## Pseudomonas aeruginosa PA5226, TIGR02449 family protein [Q9HTW4]

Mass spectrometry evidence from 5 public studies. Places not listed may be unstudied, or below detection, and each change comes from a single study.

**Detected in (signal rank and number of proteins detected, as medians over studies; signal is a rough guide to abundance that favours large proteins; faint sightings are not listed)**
cultured cells | no. 1800 of 3100 (4 studies, 750 to 2000)
cultured cells (Pseudomonas aeruginosa with Pseudomonas phage phiKZ) | no. 2000 of 3300 (1 study)

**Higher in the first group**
Pseudomonas aeruginosa clinical isolate LESB58 grown in cation-adjusted Mueller-Hinton broth; hydrogen peroxide (2 h) vs untreated 2 h control: 1.6× (n=4)
Pseudomonas aeruginosa PAO1 cells; 10 µM D3 vs DMSO: 1.9× (n=4)

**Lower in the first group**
Pseudomonas aeruginosa clinical isolate LESB58 grown in cation-adjusted Mueller-Hinton broth; carbenicillin (4 h) vs untreated 4 h control: 1.6× (n=4)